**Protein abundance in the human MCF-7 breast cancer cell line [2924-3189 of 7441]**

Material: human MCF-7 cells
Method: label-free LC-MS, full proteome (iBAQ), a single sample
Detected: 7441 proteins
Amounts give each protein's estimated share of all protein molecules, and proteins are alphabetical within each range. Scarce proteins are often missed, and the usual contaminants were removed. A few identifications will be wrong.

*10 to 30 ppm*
ABR, Active breakpoint cluster region-related protein
ACSF2, Medium-chain acyl-CoA ligase ACSF2, mitochondrial
ACSL1, Long-chain-fatty-acid--CoA ligase 1
ACSS3, Acyl-CoA synthetase short-chain family member 3, mitochondrial
ACTR1B, Beta-centractin
ADAM10, Disintegrin and metalloproteinase domain-containing protein 10
AGA, N(4)-(beta-N-acetylglucosaminyl)-L-asparaginase
AGAP3, Arf-GAP with GTPase, ANK repeat and PH domain-containing protein 3
AGK, Acylglycerol kinase, mitochondrial
AGL, Glycogen debranching enzyme
ALG9, Alpha-1,2-mannosyltransferase ALG9
ANXA1, Annexin A1
APIP, Methylthioribulose-1-phosphate dehydratase
ARHGAP35, Rho GTPase-activating protein 35
ARID2, AT-rich interactive domain-containing protein 2
ARNT, Aryl hydrocarbon receptor nuclear translocator
ATP6AP1, V-type proton ATPase subunit S1
ATP6V0D1, V-type proton ATPase subunit d 1
AUP1, Lipid droplet-regulating VLDL assembly factor AUP1
BAG1, BAG family molecular chaperone regulator 1
BAG5, BAG family molecular chaperone regulator 5
BAIAP2, BAR/IMD domain-containing adapter protein 2
BAIAP2L1, BAR/IMD domain-containing adapter protein 2-like 1
BCAM, Basal cell adhesion molecule
BCL2, Apoptosis regulator Bcl-2
BCL7A, B-cell CLL/lymphoma 7 protein family member A
BCLAF1, Bcl-2-associated transcription factor 1
BYSL, Bystin
C12orf57, Protein C10
CAMK4, Calcium/calmodulin-dependent protein kinase type IV
CAPN6, Calpain-6
CARMIL1, F-actin-uncapping protein LRRC16A
CASP6, Caspase-6
CAST, Calpastatin
CCDC12, Coiled-coil domain-containing protein 12
CCDC137, Coiled-coil domain-containing protein 137
CCDC51, Mitochondrial potassium channel
CCNT1, Cyclin-T1
CDC123, Translation initiation factor eIF2 assembly protein
CDK6, Cyclin-dependent kinase 6
CEPT1, Choline/ethanolaminephosphotransferase 1
CFAP20, Cilia- and flagella-associated protein 20
CFL2, Cofilin-2
CHAMP1, Chromosome alignment-maintaining phosphoprotein 1
CHCHD5, Coiled-coil-helix-coiled-coil-helix domain-containing protein 5
CHD3, Chromodomain-helicase-DNA-binding protein 3
CIAO2B, Cytosolic iron-sulfur assembly component 2B
CIAO3, Cytosolic iron-sulfur assembly component 3
CISD3, CDGSH iron-sulfur domain-containing protein 3, mitochondrial
CLP1, Polyribonucleotide 5'-hydroxyl-kinase Clp1
CNOT10, CCR4-NOT transcription complex subunit 10
COMMD2, COMM domain-containing protein 2
COMMD3-BMI1, Polycomb complex protein BMI-1
COMMD6, COMM domain-containing protein 6
COQ6, Ubiquinone biosynthesis monooxygenase COQ6, mitochondrial
CORO2A, Coronin-2A
CRADD, Death domain-containing protein CRADD
CREG1, Protein CREG1
CTCF, Transcriptional repressor CTCF
CTSL, Procathepsin L
CTU2, Cytoplasmic tRNA 2-thiolation protein 2
CUEDC2, CUE domain-containing protein 2
D2HGDH, D-2-hydroxyglutarate dehydrogenase, mitochondrial
DAG1, Dystroglycan 1
DCAF1, DDB1- and CUL4-associated factor 1
DDX50, ATP-dependent RNA helicase DDX50
DERA, Deoxyribose-phosphate aldolase
DHX30, ATP-dependent RNA helicase DHX30
DIS3, Exosome complex exonuclease RRP44
DNAJC3, DnaJ homolog subfamily C member 3
DNLZ, DNL-type zinc finger protein
DPP9, Dipeptidyl peptidase 9
EIF2D, Eukaryotic translation initiation factor 2D
ELAPOR1, Endosome/lysosome-associated apoptosis and autophagy regulator 1
EPS15, Epidermal growth factor receptor substrate 15
EPS8L2, Epidermal growth factor receptor kinase substrate 8-like protein 2
ERBB2, Receptor tyrosine-protein kinase erbB-2
ERLIN1, Erlin-1
ETFDH, Electron transfer flavoprotein-ubiquinone oxidoreductase, mitochondrial
FAM168A, Protein FAM168A
FAM210A, Protein FAM210A
FARS2, Phenylalanine--tRNA ligase, mitochondrial
FIBP, Acidic fibroblast growth factor intracellular-binding protein
FKBP8, Peptidyl-prolyl cis-trans isomerase FKBP8
FKBP9, Peptidyl-prolyl cis-trans isomerase FKBP9
FREM2, FRAS1-related extracellular matrix protein 2
GABPA, GA-binding protein alpha chain
GAN, Gigaxonin
GINS4, DNA replication complex GINS protein SLD5
GPN1, GPN-loop GTPase 1
GPRC5C, G-protein coupled receptor family C group 5 member C
GRSF1, G-rich sequence factor 1
GTF3C2, General transcription factor 3C polypeptide 2
GTF3C3, General transcription factor 3C polypeptide 3
HAGH, Hydroxyacylglutathione hydrolase, mitochondrial
HCLS1, Hematopoietic lineage cell-specific protein
HERC4, Probable E3 ubiquitin-protein ligase HERC4
HGH1, Protein HGH1 homolog
HIP1R, Huntingtin-interacting protein 1-related protein
HK2, Hexokinase-2
HLA-A, HLA class I histocompatibility antigen, A alpha chain
HOOK2, Protein Hook homolog 2
IAH1, Isoamyl acetate-hydrolyzing esterase 1 homolog
IGF1R, Insulin-like growth factor 1 receptor
IMP3, U3 small nucleolar ribonucleoprotein protein IMP3
INTS10, Integrator complex subunit 10
IRAK4, Interleukin-1 receptor-associated kinase 4
IRS1, Insulin receptor substrate 1
KHDC4, KH homology domain-containing protein 4
KLC4, Kinesin light chain 4
KLHL6, Kelch-like protein 6
LRRC41, Leucine-rich repeat-containing protein 41
LRSAM1, E3 ubiquitin-protein ligase LRSAM1
LRWD1, Leucine-rich repeat and WD repeat-containing protein 1
LSM14A, Protein LSM14 homolog A
MAZ, Myc-associated zinc finger protein
ME2, NAD-dependent malic enzyme, mitochondrial
MED17, Mediator of RNA polymerase II transcription subunit 17
MED4, Mediator of RNA polymerase II transcription subunit 4
METAP1, Methionine aminopeptidase 1
MLF2, Myeloid leukemia factor 2
MNAT1, CDK-activating kinase assembly factor MAT1
MON2, Protein MON2 homolog
MPLKIP, M-phase-specific PLK1-interacting protein
MRFAP1, MORF4 family-associated protein 1
MRPL47, Large ribosomal subunit protein uL29m
MRPS10, Small ribosomal subunit protein uS10m
MRPS31, Small ribosomal subunit protein mS31
MRPS6, Small ribosomal subunit protein bS6m
MSRA, Mitochondrial peptide methionine sulfoxide reductase
MSTO1, Protein misato homolog 1
MTPAP, Poly(A) RNA polymerase, mitochondrial
MYO1G, Unconventional myosin-Ig
NAA20, N-alpha-acetyltransferase 20
NAGLU, Alpha-N-acetylglucosaminidase
NCDN, Neurochondrin
NCK1, SH2/SH3 adapter protein NCK1
NDUFA10, NADH dehydrogenase [ubiquinone] 1 alpha subcomplex subunit 10, mitochondrial
NDUFA12, NADH dehydrogenase [ubiquinone] 1 alpha subcomplex subunit 12
NDUFAF3, NADH dehydrogenase [ubiquinone] 1 alpha subcomplex assembly factor 3
NDUFS8, NADH dehydrogenase [ubiquinone] iron-sulfur protein 8, mitochondrial
NDUFV1, NADH dehydrogenase [ubiquinone] flavoprotein 1, mitochondrial
NEDD1, Protein NEDD1
NFIC, Nuclear factor 1 C-type
NFKB1, Nuclear factor NF-kappa-B p105 subunit
NLGN2/NLGN1, Neuroligin-2
NMRAL1, NmrA-like family domain-containing protein 1
NPC2, NPC intracellular cholesterol transporter 2
NT5C2, Cytosolic purine 5'-nucleotidase
NUDT4, Diphosphoinositol polyphosphate phosphohydrolase 2
NUDT9, ADP-ribose pyrophosphatase, mitochondrial
NUP205, Nuclear pore complex protein Nup205
ORC3, Origin recognition complex subunit 3
OSBPL8, Oxysterol-binding protein-related protein 8
OXA1L, Mitochondrial inner membrane protein OXA1L
PAGR1, PAXIP1-associated glutamate-rich protein 1
PATL1, Protein PAT1 homolog 1
PAXX, Protein PAXX
PCID2, PCI domain-containing protein 2
PIGT, GPI-anchor transamidase component PIGT
PIK3R2, Phosphatidylinositol 3-kinase regulatory subunit beta
PITHD1, PITH domain-containing protein 1
PNKP, Bifunctional polynucleotide phosphatase/kinase
POGLUT1, Protein O-glucosyltransferase 1
POLR2C, DNA-directed RNA polymerase II subunit RPB3
POLR3C, DNA-directed RNA polymerase III subunit RPC3
PPIP5K2, Inositol hexakisphosphate and diphosphoinositol-pentakisphosphate kinase 2
PPP2R5A, Serine/threonine-protein phosphatase 2A 56 kDa regulatory subunit alpha isoform
PPP6R1, Serine/threonine-protein phosphatase 6 regulatory subunit 1
PRC1, Protein regulator of cytokinesis 1
PRKCA, Protein kinase C alpha type
PRKCI, Protein kinase C iota type
PRPF39, Pre-mRNA-processing factor 39
PTPN2, Tyrosine-protein phosphatase non-receptor type 2
PVR, Poliovirus receptor
QPRT, Nicotinate-nucleotide pyrophosphorylase [carboxylating]
QTRT2, Queuine tRNA-ribosyltransferase accessory subunit 2
RAB12, Ras-related protein Rab-12
RAB22A, Ras-related protein Rab-22A
RAB34, Ras-related protein Rab-34
RABEP1, Rab GTPase-binding effector protein 1
RAD21, Double-strand-break repair protein rad21 homolog
RBM34, RNA-binding protein 34
RCE1, CAAX prenyl protease 2
RDH14, Retinol dehydrogenase 14
REPS1, RalBP1-associated Eps domain-containing protein 1
RFX5, DNA-binding protein RFX5
RNASET2, Ribonuclease T2
RNF113A, E3 ubiquitin-protein ligase RNF113A
ROCK1, Rho-associated protein kinase 1
RPL7L1, Ribosomal protein uL30-like
RRAS2, Ras-related protein R-Ras2
RRP8, Ribosomal RNA-processing protein 8
RXRA/RXRG, Retinoic acid receptor RXR-alpha
SCARB2, Lysosome membrane protein 2
SCPEP1, Retinoid-inducible serine carboxypeptidase
SEC63, Translocation protein SEC63 homolog
SELENOT, Thioredoxin reductase-like selenoprotein T
SFXN3, Sideroflexin-3
SFXN4, Sideroflexin-4
SHOC2, Leucine-rich repeat protein SHOC-2
SIKE1, Suppressor of IKBKE 1
SLC12A2, Solute carrier family 12 member 2
SLC35B2, Adenosine 3'-phospho 5'-phosphosulfate transporter 1
SLC35E1, Solute carrier family 35 member E1
SLC5A6, Sodium-dependent multivitamin transporter
SLK, STE20-like serine/threonine-protein kinase
SMPDL3B, Acid sphingomyelinase-like phosphodiesterase 3b
SNF8, Vacuolar-sorting protein SNF8
SQSTM1, Sequestosome-1
SRGAP2, SLIT-ROBO Rho GTPase-activating protein 2
SRSF9, Serine/arginine-rich splicing factor 9
STAU2, Double-stranded RNA-binding protein Staufen homolog 2
STRN, Striatin
STX5, Syntaxin-5
SUGP1, SURP and G-patch domain-containing protein 1
SUPT4H1, Transcription elongation factor SPT4
SWAP70, Switch-associated protein 70
TBC1D10B, TBC1 domain family member 10B
TBK1, Serine/threonine-protein kinase TBK1
TCAF1, TRPM8 channel-associated factor 1
TCF25, Ribosome quality control complex subunit TCF25
TELO2, Telomere length regulation protein TEL2 homolog
TFAP2C, Transcription factor AP-2 gamma
TIA1, Cytotoxic granule associated RNA binding protein TIA1
TIPIN, TIMELESS-interacting protein
TMEM106B, Transmembrane protein 106B
TMEM214, Transmembrane protein 214
TOP2A, DNA topoisomerase 2-alpha
TOR1AIP2, Torsin-1A-interacting protein 2
TPX2, Targeting protein for Xklp2
TRAPPC5, Trafficking protein particle complex subunit 5
TRPS1, Zinc finger transcription factor Trps1
TRRAP, Transformation/transcription domain associated protein
TXLNA, Alpha-taxilin
TYMS, Thymidylate synthase
UBP1, Upstream-binding protein 1
UNK, RING finger protein unkempt homolog
UQCC5, Ubiquinol-cytochrome c reductase complex assembly factor 5
UQCRB, Cytochrome b-c1 complex subunit 7
URI1, Unconventional prefoldin RPB5 interactor 1
USP9X, Ubiquitin carboxyl-terminal hydrolase 9X
UTP23, rRNA-processing protein UTP23 homolog
UXT, Protein UXT
VDAC3, Non-selective voltage-gated ion channel VDAC3
VGF, Neurosecretory protein VGF
VPS11, Vacuolar protein sorting-associated protein 11 homolog
VPS33A, Vacuolar protein sorting-associated protein 33A
WDR11, WD repeat-containing protein 11
WDR4, tRNA (guanine-N(7)-)-methyltransferase non-catalytic subunit WDR4
WDR48, WD repeat-containing protein 48
WDR70, WD repeat-containing protein 70
WDR82, WD repeat-containing protein 82
WIPI2, WD repeat domain phosphoinositide-interacting protein 2
WNK1, Serine/threonine-protein kinase WNK1
XPNPEP1, Xaa-Pro aminopeptidase 1
XPO4, Exportin-4
YJU2, Splicing factor YJU2
ZBTB8OS, Protein archease
ZFAND1, AN1-type zinc finger protein 1
ZFPL1, Zinc finger protein-like 1
ZMYM2, Zinc finger MYM-type protein 2
ZNF638, Zinc finger protein 638
ZNF92, Zinc finger protein 92
ZNG1A/ZNG1C/ZNG1E/…, Zinc-regulated GTPase metalloprotein activator 1A
ZNHIT2, Zinc finger HIT domain-containing protein 2